# SPAPB24D3.08c (Zinc-type alcohol dehydrogenase-like protein PB24D3.08c) in Schizosaccharomyces pombe

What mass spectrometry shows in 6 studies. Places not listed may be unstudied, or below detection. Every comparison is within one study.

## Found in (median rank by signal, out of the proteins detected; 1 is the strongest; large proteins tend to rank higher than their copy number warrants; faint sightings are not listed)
- cultured cells; #1200 of 2400 (4 studies, 450 to 1900)

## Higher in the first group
- phosphate-free medium for 4 h vs before starvation, in Schizosaccharomyces pombe whole-cell lysates: 1.4×
- phosphate-free medium for 8 h vs before starvation, in Schizosaccharomyces pombe whole-cell lysates: 1.9×
- phosphate-free medium for 12 h vs before starvation, in Schizosaccharomyces pombe whole-cell lysates: 1.8×
- phosphate-free medium for 24 h vs before starvation, in Schizosaccharomyces pombe whole-cell lysates: 1.7×
- phosphate starvation for 12 h vs phosphate-replete medium, in culture medium of Schizosaccharomyces pombe cells grown in defined synthetic medium for 12 h: 3.2× (n=3)